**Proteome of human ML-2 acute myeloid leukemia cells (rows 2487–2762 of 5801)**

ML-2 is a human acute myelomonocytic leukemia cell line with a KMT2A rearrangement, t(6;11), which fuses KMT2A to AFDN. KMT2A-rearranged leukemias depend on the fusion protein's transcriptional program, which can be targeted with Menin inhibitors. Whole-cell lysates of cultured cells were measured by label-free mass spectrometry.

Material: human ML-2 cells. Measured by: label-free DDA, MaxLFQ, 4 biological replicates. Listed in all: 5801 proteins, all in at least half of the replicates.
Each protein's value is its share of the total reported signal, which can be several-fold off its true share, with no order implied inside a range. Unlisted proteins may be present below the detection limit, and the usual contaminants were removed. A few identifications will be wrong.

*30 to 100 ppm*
  AAGAB Alpha- and gamma-adaptin-binding protein p34
  AATF Protein AATF
  ABCB7 Iron-sulfur clusters transporter ABCB7, mitochondrial
  ABCF3 ATP-binding cassette sub-family F member 3
  ABI1 Abl interactor 1
  ADD1 Alpha-adducin
  AGA N(4)-(beta-N-acetylglucosaminyl)-L-asparaginase
  AK6 Adenylate kinase isoenzyme 6
  AKAP8 A-kinase anchor protein 8
  ALDH5A1 Succinate-semialdehyde dehydrogenase, mitochondrial
  ALG1 Chitobiosyldiphosphodolichol beta-mannosyltransferase
  ALOX5AP Arachidonate 5-lipoxygenase-activating protein
  ANO6 Anoctamin-6
  AP2S1 AP-2 complex subunit sigma
  AP3S1 AP-3 complex subunit sigma-1
  APBB1IP Amyloid beta A4 precursor protein-binding family B member 1-interacting protein
  ARHGAP35 Rho GTPase-activating protein 35
  ARMC8 Armadillo repeat-containing protein 8
  ARPP19 cAMP-regulated phosphoprotein 19
  ARRB1 Beta-arrestin-1
  ASAP1 Arf-GAP with SH3 domain, ANK repeat and PH domain-containing protein 1
  ASPSCR1 Tether containing UBX domain for GLUT4
  ATOX1 Copper transport protein ATOX1
  ATP6V1F V-type proton ATPase subunit F
  AURKB Aurora kinase B
  AZU1 Azurocidin
  BCAT1 Branched-chain-amino-acid aminotransferase, cytosolic
  BMI1 Polycomb complex protein BMI-1
  BRD2 Bromodomain-containing protein 2
  BUD31 Protein BUD31 homolog
  C19orf53 Leydig cell tumor 10 kDa protein homolog
  CARM1 Histone-arginine methyltransferase CARM1
  CASP3 Caspase-3
  CCDC88B Coiled-coil domain-containing protein 88B
  CCDC93 Coiled-coil domain-containing protein 93
  CDC23 Cell division cycle protein 23 homolog
  CDK13 Cyclin-dependent kinase 13
  CDK9 Cyclin-dependent kinase 9
  CERT1 Ceramide transfer protein
  CGGBP1 CGG triplet repeat-binding protein 1
  CHCHD2/CHCHD2P9 Coiled-coil-helix-coiled-coil-helix domain-containing protein 2
  CLASP1 CLIP-associating protein 1
  CLPTM1 Putative lipid scramblase CLPTM1
  CLPTM1L Lipid scramblase CLPTM1L
  CNOT2 CCR4-NOT transcription complex subunit 2
  CNOT3 CCR4-NOT transcription complex subunit 3
  COG2 Conserved oligomeric Golgi complex subunit 2
  COG4 Conserved oligomeric Golgi complex subunit 4
  COMMD4 COMM domain-containing protein 4
  COMMD9 COMM domain-containing protein 9
  COPZ1 Coatomer subunit zeta-1
  COQ5 2-methoxy-6-polyprenyl-1,4-benzoquinol methylase, mitochondrial
  CPNE2 Copine-2
  CSTF3 Cleavage stimulation factor subunit 3
  CTSS Cathepsin S
  CUL4B Cullin-4B
  CUX1 Homeobox protein cut-like 1
  CXXC1 CXXC-type zinc finger protein 1
  DBT Lipoamide acyltransferase component of branched-chain alpha-keto acid dehydrogenase complex, mitochondrial
  DCP1A mRNA-decapping enzyme 1A
  DCUN1D1 DCN1-like protein 1
  DDI2 Protein DDI1 homolog 2
  DDX10 Probable ATP-dependent RNA helicase DDX10
  DDX55 ATP-dependent RNA helicase DDX55
  DEFB1 Beta-defensin 1
  DENND4A C-myc promoter-binding protein
  DHX29 ATP-dependent RNA helicase DHX29
  DNAJB12 DnaJ homolog subfamily B member 12
  DNAJC10 DnaJ homolog subfamily C member 10
  DNAJC11 DnaJ homolog subfamily C member 11
  DPF2 Zinc finger protein ubi-d4
  DST Dystonin
  DYNLRB1 Dynein light chain roadblock-type 1
  EIF2B5 Translation initiation factor eIF2B subunit epsilon
  EMC8 ER membrane protein complex subunit 8
  EMP3 Epithelial membrane protein 3
  ENY2 Transcription and mRNA export factor ENY2
  EP400 E1A-binding protein p400
  ERCC6L DNA excision repair protein ERCC-6-like
  ERGIC3 Endoplasmic reticulum-Golgi intermediate compartment protein 3
  EXOSC8 Exosome complex component RRP43
  F5H0B0
  FAAH Fatty-acid amide hydrolase 1
  FADD FAS-associated death domain protein
  FADS2 Acyl-CoA 6-desaturase
  FAM136A Protein FAM136A
  FAM50A Protein FAM50A
  FCGRT IgG receptor FcRn large subunit p51
  FNTA Protein farnesyltransferase/geranylgeranyltransferase type-1 subunit alpha
  FTH1 Ferritin heavy chain
  GALNT2 Polypeptide N-acetylgalactosaminyltransferase 2
  GALNT7 N-acetylgalactosaminyltransferase 7
  GATAD2B Transcriptional repressor p66-beta
  GBA1 Lysosomal acid glucosylceramidase
  GM2A Ganglioside GM2 activator
  GMPPA Mannose-1-phosphate guanylyltransferase regulatory subunit alpha
  GNE Bifunctional UDP-N-acetylglucosamine 2-epimerase/N-acetylmannosamine kinase
  GNL1 Guanine nucleotide-binding protein-like 1
  GNPDA1 Glucosamine-6-phosphate deaminase 1
  GPKOW G-patch domain and KOW motifs-containing protein
  GSK3B Glycogen synthase kinase-3 beta
  GTF3C2 General transcription factor 3C polypeptide 2
  GYG1 Glycogenin-1
  HDDC2 5'-deoxynucleotidase HDDC2
  HEATR5B HEAT repeat-containing protein 5B
  HELLS Lymphoid-specific helicase
  HIGD2A HIG1 domain family member 2A, mitochondrial
  HIRIP3 HIRA-interacting protein 3
  HMG20A High mobility group protein 20A
  HMGCL Hydroxymethylglutaryl-CoA lyase, mitochondrial
  HPF1 Histone PARylation factor 1
  HSBP1 Heat shock factor-binding protein 1
  HTATIP2 Protein HTATIP2
  HVCN1 Voltage-gated hydrogen channel 1
  IRAK3 Interleukin-1 receptor-associated kinase 3
  ISOC2 Isochorismatase domain-containing protein 2
  IST1 IST1 homolog
  ITPR1 Inositol 1,4,5-trisphosphate-gated calcium channel ITPR1
  KAT7 Histone acetyltransferase KAT7
  KEAP1 Kelch-like ECH-associated protein 1
  KIF20B Kinesin-like protein KIF20B
  KIF23 Kinesin-like protein KIF23
  KMT2C Histone-lysine N-methyltransferase 2C
  KRAS GTPase KRas
  KYAT3 Kynurenine--oxoglutarate transaminase 3
  LAMTOR3 Ragulator complex protein LAMTOR3
  LEO1 RNA polymerase-associated protein LEO1
  LMO7 LIM domain only protein 7
  LRBA Lipopolysaccharide-responsive and beige-like anchor protein
  LRCH3 DISP complex protein LRCH3
  LSM2 U6 snRNA-associated Sm-like protein LSm2
  MAFG Transcription factor MafG
  MAIP1 m-AAA protease-interacting protein 1, mitochondrial
  MAP1S Microtubule-associated protein 1S
  MCU Calcium uniporter protein, mitochondrial
  MED1 Mediator of RNA polymerase II transcription subunit 1
  MFAP1 Microfibrillar-associated protein 1
  MGAT2 Alpha-1,6-mannosyl-glycoprotein 2-beta-N-acetylglucosaminyltransferase
  MGST2 Microsomal glutathione S-transferase 2
  MICAL1 [F-actin]-monooxygenase MICAL1
  MLH1 DNA mismatch repair protein Mlh1
  MOV10 Helicase MOV-10
  MRPL19 Large ribosomal subunit protein bL19m
  MRPL43 Large ribosomal subunit protein mL43
  MRPL44 Large ribosomal subunit protein mL44
  MRPL57 Large ribosomal subunit protein mL63
  MRPS18B Small ribosomal subunit protein mS40
  MRPS25 Small ribosomal subunit protein mS25
  MRPS30 Large ribosomal subunit protein mL65
  MRPS34 Small ribosomal subunit protein mS34
  MRRF Ribosome-recycling factor, mitochondrial
  MYCBP c-Myc-binding protein
  NAGK N-acetyl-D-glucosamine kinase
  NCBP3 Nuclear cap-binding protein subunit 3
  NCDN Neurochondrin
  NCF4 Neutrophil cytosol factor 4
  NCOA5 Nuclear receptor coactivator 5
  NDRG3 Protein NDRG3
  NDUFAF4 NADH dehydrogenase [ubiquinone] 1 alpha subcomplex assembly factor 4
  NDUFB11 NADH dehydrogenase [ubiquinone] 1 beta subcomplex subunit 11, mitochondrial
  NDUFV3 NADH dehydrogenase [ubiquinone] flavoprotein 3, mitochondrial
  NEDD8 NEDD8 ubiquitin like modifier
  NELFCD Negative elongation factor C/D
  NGLY1 Peptide-N(4)-(N-acetyl-beta-glucosaminyl)asparagine amidase
  NHLRC2 NHL repeat-containing protein 2
  NIF3L1 NIF3-like protein 1
  NIPSNAP1 Protein NipSnap homolog 1
  NOL11 Nucleolar protein 11
  NSD2 Histone-lysine N-methyltransferase NSD2
  NUP37 Nucleoporin Nup37
  OARD1 ADP-ribose glycohydrolase OARD1
  OS9 Protein OS-9
  OSBPL5 Oxysterol-binding protein-related protein 5
  PAIP1 Polyadenylate-binding protein-interacting protein 1
  PAN3 PAN2-PAN3 deadenylation complex subunit PAN3
  PANK4 4'-phosphopantetheine phosphatase
  PCYT1A Choline-phosphate cytidylyltransferase A
  PGM3 Phosphoacetylglucosamine mutase
  PHF3 PHD finger protein 3
  PIGK GPI-anchor transamidase
  PITPNA Phosphatidylinositol transfer protein alpha isoform
  PLA2G4A Cytosolic phospholipase A2
  PLBD2 Putative phospholipase B-like 2
  POLR1D DNA-directed RNA polymerases I and III subunit RPAC2
  PPHLN1 Periphilin-1
  PPIL1 Peptidyl-prolyl cis-trans isomerase-like 1
  PPIL2 RING-type E3 ubiquitin-protein ligase PPIL2
  PPIL3 Peptidyl-prolyl cis-trans isomerase-like 3
  PPIL4 Peptidyl-prolyl cis-trans isomerase-like 4
  PPP1R2/PPP1R2B Protein phosphatase inhibitor 2
  PPP4C Serine/threonine-protein phosphatase 4 catalytic subunit
  PRC1 Protein regulator of cytokinesis 1
  PRKAR2A cAMP-dependent protein kinase type II-alpha regulatory subunit
  PRP4K Serine/threonine-protein kinase PRP4 homolog
  PRPF38A Pre-mRNA-splicing factor 38A
  PSME4 Proteasome activator complex subunit 4
  PTCD1 Pentatricopeptide repeat-containing protein 1, mitochondrial
  PTGES2 Prostaglandin E synthase 2
  PTPRJ Receptor-type tyrosine-protein phosphatase eta
  PUM2 Pumilio homolog 2
  QDPR Dihydropteridine reductase
  QRICH1 Transcriptional regulator QRICH1
  RAB4A Ras-related protein Rab-4A
  RANBP9 Ran-binding protein 9
  RBM19 Probable RNA-binding protein 19
  RBM6 RNA-binding protein 6
  RER1 Protein RER1
  RNASE3 Eosinophil cationic protein
  RP2 Protein XRP2
  RPRD1A Regulation of nuclear pre-mRNA domain-containing protein 1A
  RPRD2 Regulation of nuclear pre-mRNA domain-containing protein 2
  RRP8 Ribosomal RNA-processing protein 8
  RSF1 Remodeling and spacing factor 1
  RTN1 Reticulon-1
  S100A10 Protein S100-A10
  SCAF8 SR-related and CTD-associated factor 8
  SCRIB Protein scribble homolog
  SEC62 Translocation protein SEC62
  SERF2 Small EDRK-rich factor 2
  SERPINB10 Serpin B10
  SFSWAP Splicing factor, suppressor of white-apricot homolog
  SLC38A10 Solute carrier family 38 member 10
  SLC4A2 Anion exchange protein 2
  SMAD3 Mothers against decapentaplegic homolog 3
  SMARCB1 SWI/SNF-related matrix-associated actin-dependent regulator of chromatin subfamily B member 1
  SMC5 Structural maintenance of chromosomes protein 5
  SMC6 Structural maintenance of chromosomes protein 6
  SPOUT1 28S rRNA (uridine-N(3))-methyltransferase
  SPTLC2 Serine palmitoyltransferase 2
  SRGAP2 SLIT-ROBO Rho GTPase-activating protein 2
  STAG1 Cohesin subunit SA-1
  STEAP3 Metalloreductase STEAP3
  SUZ12 Polycomb protein SUZ12
  TACC1 Transforming acidic coiled-coil-containing protein 1
  TAPBP Tapasin
  TERF2 Telomeric repeat-binding factor 2
  TFCP2 Alpha-globin transcription factor CP2
  THOC6 THO complex subunit 6
  TIGAR Fructose-2,6-bisphosphatase TIGAR
  TIMM8B Mitochondrial import inner membrane translocase subunit Tim8 B
  TIMM9 Mitochondrial import inner membrane translocase subunit Tim9
  TM9SF4 Transmembrane 9 superfamily member 4
  TMT1A Thiol S-methyltransferase TMT1A
  TMT1B Thiol S-methyltransferase TMT1B
  TNPO2 Transportin-2
  TNS3 Tensin-3
  TOR1A Torsin-1A
  TOR1AIP2 Torsin-1A-interacting protein 2
  TRA2A Transformer-2 protein homolog alpha
  TRIM24 Transcription intermediary factor 1-alpha
  TRIP11 Thyroid receptor-interacting protein 11
  TRMT2A tRNA (uracil-5-)-methyltransferase homolog A
  TRNT1 CCA tRNA nucleotidyltransferase 1, mitochondrial
  TSG101 Tumor susceptibility gene 101 protein
  TXN2 Thioredoxin, mitochondrial
  UBAP2 Ubiquitin-associated protein 2
  UBE2S Ubiquitin-conjugating enzyme E2 S
  UBLCP1 Ubiquitin-like domain-containing CTD phosphatase 1
  UGDH UDP-glucose 6-dehydrogenase
  USP4 Ubiquitin carboxyl-terminal hydrolase 4
  UTP4 U3 small nucleolar RNA-associated protein 4 homolog
  VAC14 Protein VAC14 homolog
  VPS16 Vacuolar protein sorting-associated protein 16 homolog
  VPS18 Vacuolar protein sorting-associated protein 18 homolog
  VPS33A Vacuolar protein sorting-associated protein 33A
  WDR33 pre-mRNA 3' end processing protein WDR33
  WDR75 WD repeat-containing protein 75
  WDR76 WD repeat-containing protein 76
  WIZ Protein Wiz
  WRN Bifunctional 3'-5' exonuclease/ATP-dependent helicase WRN
  XPC DNA repair protein complementing XP-C cells
  YTHDC1 YTH domain-containing protein 1
  ZMYM2 Zinc finger MYM-type protein 2
  ZNF143 Zinc finger protein 143
  ZNF516 Zinc finger protein 516
  ZNF598 E3 ubiquitin-protein ligase ZNF598